**NOTCH4 (Neurogenic locus notch homolog protein 4), Homo sapiens [Q99466]**

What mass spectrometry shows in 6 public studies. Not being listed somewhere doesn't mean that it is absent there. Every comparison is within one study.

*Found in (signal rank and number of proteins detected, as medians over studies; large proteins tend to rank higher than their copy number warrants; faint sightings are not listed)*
  liver sinusoidal endothelial cells: #4500 of 6800 (1 study)
  blood outgrowth endothelial cells: #5300 of 8300 (1 study)
  endothelial colony forming cells: #5600 of 8300 (1 study)
  HCT116 cells: #5600 of 8300 (1 study)

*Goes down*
  leader vs follower subpopulation, in conditioned medium of human H1299 leader subpopulation cells vs conditioned medium of human H1299 follower subpopulation cells: quantified only in Follower (n=4)

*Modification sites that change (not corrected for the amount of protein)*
  S125 and/or S128 phosphorylation (Q99466): activation for 6 h vs unstimulated, in human Jurkat T cells: 2.9× lower (n=3)